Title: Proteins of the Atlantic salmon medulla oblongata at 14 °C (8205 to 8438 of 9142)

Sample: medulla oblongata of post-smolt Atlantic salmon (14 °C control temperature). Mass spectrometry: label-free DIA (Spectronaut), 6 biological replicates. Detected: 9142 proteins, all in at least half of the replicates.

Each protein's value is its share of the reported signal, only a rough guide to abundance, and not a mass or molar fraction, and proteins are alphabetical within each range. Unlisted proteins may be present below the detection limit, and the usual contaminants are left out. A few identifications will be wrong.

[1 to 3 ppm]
* afap1l2, Actin filament-associated protein 1-like 2 isoform X1
* ap4m1, AP-4 complex subunit mu-1
* apbb2, Amyloid beta A4 precursor protein-binding family B member 2 isoform X1
* arhgap32, Rho GTPase-activating protein 32 isoform X1
* bbs1, Bardet-Biedl syndrome 1 protein isoform X1
* BPI, Bactericidal permeability-increasing protein
* CCD75, G patch domain-containing protein 11
* CI078, C9orf78
* CNPY1, Canopy-1
* cog2, Conserved oligomeric Golgi complex subunit 2
* COMD1, COMM domain-containing protein 1
* dao, D-amino-acid oxidase isoform X1
* DAP1, Death-associated protein 1
* dlgap2, Disks large-associated protein 2 isoform X1
* dock5, Dedicator of cytokinesis protein 5 isoform X1
* exosc8, Exosome complex component RRP43
* f131b, FAM131B isoform X1
* fam171a1, protein FAM171A1
* fkbp7, peptidylprolyl isomerase
* GCF, GC-rich sequence DNA-binding factor
* guk1, guanylate kinase
* HN1L, HN1-like protein
* ispd, D-ribitol-5-phosphate cytidylyltransferase
* LOC100136420, Lysozyme g
* LOC100195767, Protein kinase C-binding protein 1 isoform X1
* LOC100380654, Periostin
* LOC106560312, AP2-interacting clathrin-endocytosis protein-like isoform X1
* LOC106560355, GTP-binding protein REM 2-like isoform X1
* LOC106560895, Peroxisomal trans-2-enoyl-CoA reductase
* LOC106560906, E3 ubiquitin-protein ligase
* LOC106561623, MAP7 domain-containing protein 2-like
* LOC106562086, RNA helicase
* LOC106562103, RNA polymerase-associated protein CTR9 homolog
* LOC106562376, Uncharacterized protein KIAA0355-like isoform X1
* LOC106563108, Corticotropin-releasing factor-binding protein
* LOC106563142, Small glutamine-rich tetratricopeptide repeat-containing protein beta-like isoform X1
* LOC106563260, Nuclear pore complex protein Nup214-like isoform X1
* LOC106563309, Armadillo repeat protein deleted in velo-cardio-facial syndrome-like
* LOC106563509, 28S ribosomal protein S12, mitochondrial-like isoform X1
* LOC106563531, Protein TSSC4
* LOC106563789, Fibronectin type-III domain-containing protein
* LOC106563910, Hephaestin-like protein 1
* LOC106564676, Syntaxin-8-like
* LOC106564779, Apoptosis-stimulating of p53 protein 2-like isoform X1
* LOC106564812, Signal-induced proliferation-associated 1-like protein 2 isoform X1
* LOC106564826, Interferon regulatory factor 2-binding protein 2-B-like
* LOC106565184, Ubiquitin-associated protein 2-like isoform X1
* LOC106565327, Metabotropic glutamate receptor 2-like
* LOC106565475, Uncharacterized protein LOC106565475
* LOC106565531, 5'-AMP-activated protein kinase subunit gamma-1-like isoform X1
* LOC106565964, Kazrin-like isoform X1
* LOC106565990, ADP-ribosylation factor-like protein 8B-A isoform X1
* LOC106566000, Voltage-dependent calcium channel subunit alpha-2/delta-2-like isoform X1
* LOC106566316, Uncharacterized protein
* LOC106566376, Emerin-like isoform X1
* LOC106566468, Deoxyribonuclease gamma-like isoform X1
* LOC106566610, FYVE, RhoGEF and PH domain-containing protein 3-like isoform X1
* LOC106567130, Synaptotagmin-6-like isoform X1
* LOC106567150, Membrane-associated guanylate kinase, WW and PDZ domain-containing protein 3-like isoform X1
* LOC106567250, 5'-nucleotidase domain-containing protein 2-like
* LOC106567292, Niban-like protein 1
* LOC106567506, Gamma-aminobutyric acid receptor subunit alpha-6-like
* LOC106567669, Protein-serine/threonine kinase
* LOC106567678, PRKR-interacting protein 1 homolog
* LOC106567846, THO complex subunit 2
* LOC106567893, Transcription initiation factor TFIID subunit 9-like isoform X1
* LOC106568354, Thrombospondin-4-B-like
* LOC106569045, 25-hydroxycholesterol 7-alpha-hydroxylase
* LOC106569068, Ras GTPase-activating protein nGAP-like isoform X1
* LOC106569223, Catenin delta-2-like isoform X1
* LOC106569542, Spindlin-W-like
* LOC106569683, Mitochondrial coenzyme A transporter SLC25A42
* LOC106570116, 26S proteasome non-ATPase regulatory subunit 4
* LOC106570778, Protein FAM91A1-like
* LOC106570873, Sonic hedgehog protein-like
* LOC106571089, Protein max-like
* LOC106571945, Voltage-dependent L-type calcium channel subunit beta-3-like isoform X1
* LOC106572098, Uncharacterized protein si:dkey-32e6.3 isoform X1
* LOC106572110, Partitioning defective 6 homolog beta-like
* LOC106572314, Calcium/calmodulin-dependent protein kinase type 1B-like isoform X1
* LOC106572909, Laminin subunit alpha-5-like
* LOC106572920, Methyl-CpG-binding protein 2-like isoform X1
* LOC106573299, Liprin-beta-1-like isoform X1
* LOC106573403, SH3 and multiple ankyrin repeat domains protein 3-like isoform X1
* LOC106573548, Ras-related protein Rab-8A-like
* LOC106573628, Tyrosine-protein kinase receptor
* LOC106574255, Integral membrane protein 2
* LOC106574695, Serine/threonine-protein kinase 11-interacting protein
* LOC106574811, E3 ubiquitin-protein ligase HECW2-like
* LOC106574911, Multiple epidermal growth factor-like domains protein 8
* LOC106575325, Mitogen-activated protein kinase kinase kinase kinase 4-like isoform X14
* LOC106575993, TBC1 domain family member 22B-like isoform X1
* LOC106576037, UPF0606 protein KIAA1549-like
* LOC106577319, Testican-2-like
* LOC106578518, RNA-binding protein 42
* LOC106578549, MAGUK p55 subfamily member 7-like isoform X1
* LOC106578592, Cadherin-6-like
* LOC106578707, Plexin domain-containing protein 2-like isoform X1
* LOC106578809, Nucleolar and coiled-body phosphoprotein 1-like isoform X1
* LOC106579221, Uncharacterized protein zgc:112496
* LOC106579759, Glycogenin-1-like
* LOC106579799, Somatostatin-1A
* LOC106579827, Nitric oxide synthase, brain-like
* LOC106580051, Phosphodiesterase
* LOC106581028, Arsenite methyltransferase
* LOC106581139, 52 kDa repressor of the inhibitor of the protein kinase-like
* LOC106581158, Leucine-rich repeat and fibronectin type III domain-containing protein 1-like
* LOC106581700, Inactive dipeptidyl peptidase 10-like isoform X1
* LOC106581859, Integrin beta
* LOC106582131, Collagen alpha-2(IV) chain-like
* LOC106582271, Pre-mRNA-splicing factor CWC22 homolog
* LOC106582299, Unconventional myosin-Ib-like isoform X1
* LOC106582498, Nucleoporin NUP35
* LOC106583176, La-related protein 4-like isoform X1
* LOC106583648, Potassium voltage-gated channel subfamily KQT member 2-like isoform X1
* LOC106583906, Serine/arginine repetitive matrix protein 2-like isoform X1
* LOC106584012, Phosphatidylinositol 3-kinase regulatory subunit gamma isoform X1
* LOC106584436, Methyl-CpG-binding domain protein 3-like isoform X1
* LOC106585087, Ankyrin repeat and LEM domain-containing protein 2-like
* LOC106585272, Membrane-associated phosphatidylinositol transfer protein 2-like isoform X1
* LOC106585294, Rabphilin-3A-like
* LOC106585299, Signal-induced proliferation-associated 1-like protein 2 isoform X1
* LOC106585671, ARF GTPase-activating protein GIT2-like isoform X1
* LOC106585894, Aftiphilin-like isoform X1
* LOC106585971, Zinc finger RNA-binding protein-like isoform X1
* LOC106586268, UDP-glucose:glycoprotein glucosyltransferase 2-like isoform X1
* LOC106586272, Glypican-6-like isoform X1
* LOC106586375, Serine/threonine-protein phosphatase 6 regulatory ankyrin repeat subunit B-like isoform X1
* LOC106586438, Trans-1,2-dihydrobenzene-1,2-diol dehydrogenase-like
* LOC106586530, E3 SUMO-protein ligase RanBP2-like isoform X1
* LOC106587382, Transcription factor 25-like
* LOC106587533, Coatomer subunit beta
* LOC106588635, AT-rich interactive domain-containing protein 1A-like isoform X1
* LOC106588779, Trafficking kinesin-binding protein 1-like
* LOC106588927, Cytoplasmic dynein 1 intermediate chain 1-like
* LOC106589039, Protein 4.1-like isoform X1
* LOC106589639, Protein TANC2-like isoform X1
* LOC106589645, Rho GTPase-activating protein 12-like isoform X1
* LOC106590427, Dipeptidyl aminopeptidase-like protein 6 isoform X1
* LOC106590491, Myoneurin-like
* LOC106590752, Nuclear factor 1 X-type-like
* LOC106590999, Oxysterol-binding protein
* LOC106591551, Microfibril-associated glycoprotein 4-like
* LOC106592162, Tyrosine-protein kinase receptor
* LOC106593286, Unconventional myosin-Ie-like isoform X1
* LOC106594589, Metallophosphoesterase MPPED2-like
* LOC106595400, Protein NLRC3-like
* LOC106595658, Kalirin-like
* LOC106595892, E3 ubiquitin-protein ligase RBBP6-like isoform X1
* LOC106599130, Lipid phosphate phosphatase-related protein type 4-like isoform X1
* LOC106599369, Target of EGR1 protein 1-like
* LOC106599711, Desmoglein-2-like
* LOC106600084, Integrin alpha-6-like isoform X1
* LOC106600207, Caspase-8-like
* LOC106600236, Cadherin-24 isoform X1
* LOC106600994, Rho-related GTP-binding protein RhoN-like
* LOC106601095, Insulin-like growth factor-binding protein complex acid labile subunit
* LOC106602375, WD repeat-containing protein 17-like
* LOC106602566, Pleiotropic regulator 1-like
* LOC106602680, Ankyrin repeat domain-containing protein 49-like
* LOC106602776, NAD(P)(+)--arginine ADP-ribosyltransferase
* LOC106603225, FERM domain-containing protein 6-like
* LOC106603269, Alpha-L-fucosidase
* LOC106603315, Myotubularin-related protein 8-like isoform X1
* LOC106603359, RING finger protein 214-like isoform X1
* LOC106603511, Active breakpoint cluster region-related protein-like
* LOC106603834, Solute carrier family 22 member 5-like isoform X1
* LOC106604435, Cullin-4B-like isoform X1
* LOC106604473, Rab11 family-interacting protein 5-like isoform X1
* LOC106604501, Ribonuclease-like 3
* LOC106605532, Protein LYRIC-like isoform X1
* LOC106606332, Vesicular glutamate transporter 1-like
* LOC106606512, Histone chaperone asf1b-B
* LOC106606533, Transportin-2
* LOC106606807, Protein phosphatase 1 regulatory subunit 29-like
* LOC106607865, Delta(14)-sterol reductase LBR
* LOC106608922, Collagen alpha-5(IV) chain-like isoform X1
* LOC106609404, Golgin subfamily B member 1-like isoform X1
* LOC106609438, RNA polymerase II-associated protein 3-like isoform X1
* LOC106609849, Thyrotropin-releasing hormone-degrading ectoenzyme-like
* LOC106609941, Pericentriolar material 1 protein-like isoform X1
* LOC106610194, Lipopolysaccharide-responsive and beige-like anchor protein
* LOC106610282, Ras GTPase-activating protein-binding protein 2-like isoform X1
* LOC106610676, Protein phosphatase 1G-like
* LOC106611200, Serine/threonine-protein kinase
* LOC106611276, Spectrin beta chain
* LOC106611478, Zinc finger FYVE domain-containing protein 26
* LOC106611760, Atlastin-3-like isoform X1
* LOC106611777, Ras-related protein Rab-33B-like
* LOC106611895, BTB/POZ domain-containing protein 17-like
* LOC106611946, glutamine--fructose-6-phosphate transaminase (isomerizing)
* LOC106612036, Calcium uptake protein 3, mitochondrial-like isoform X1
* LOC106612107, Glypican-4-like isoform X1
* LOC106612549, Amine oxidase
* LOC106612847, Carboxypeptidase D-like
* LOC106613206, Cytoplasmic dynein 2 heavy chain 1-like
* LOC106613214, Cytoplasmic dynein 2 heavy chain 1-like
* LOC106613472, Ankyrin repeat domain-containing protein 24-like
* LOC106613490, Arf-GAP with coiled-coil, ANK repeat and PH domain-containing protein
* LOC106613903, Torsin-1A-like
* LOC106613973, Methyltransferase-like protein 13 isoform X1
* map7d1, MAP7 domain-containing protein 1 isoform X1
* marh5, E3 ubiquitin-protein ligase MARCH5 isoform X1
* mcm7, DNA replication licensing factor MCM7
* mdh1b, Malate dehydrogenase 1B
* MST4, Serine/threonine-protein kinase 26-like
* mta1, Metastasis-associated protein MTA1
* NAT5, N-acetyltransferase 5
* ncs1, Neuronal calcium sensor 1 isoform X1
* NDOR1, NADPH-dependent diflavin oxidoreductase 1
* nhsl2, NHS-like protein 2 isoform X1
* nol1, RNA methyltransferase NOL1 isoform X1
* nup188, Nucleoporin NUP188 homolog
* nwd1, NACHT domain- and WD repeat-containing protein 1 isoform X1
* P4HA2, procollagen-proline 4-dioxygenase
* pcmtd1, Protein-L-isoaspartate O-methyltransferase domain-containing protein 1
* PGDH, 15-hydroxyprostaglandin dehydrogenase
* PKP3, Plakophilin-3
* PNBA, Carboxylic ester hydrolase
* ppp1r13l, RelA-associated inhibitor
* PTTG, Pituitary tumor-transforming gene 1 protein-interacting protein
* RUVB1, RuvB-like helicase
* sepp1, Selenoprotein P
* sh3k1, SH3 domain-containing kinase-binding protein 1 isoform X1
* spd2b, SH3 and PX domain-containing protein 2B isoform X1
* SPN1, Snurportin-1
* th1l, Negative elongation factor C/D isoform X2
* tp53rk, non-specific serine/threonine protein kinase
* UTP15, U3 small nucleolar RNA-associated protein 15 homolog
* VRK1, Serine/threonine-protein kinase VRK1
* WDR57, U5 small nuclear ribonucleoprotein 40 kDa protein-like
* wwox, WW domain-containing oxidoreductase
* zfr, Zinc finger RNA-binding protein isoform X1
* znf839, Zinc finger protein 839 isoform X1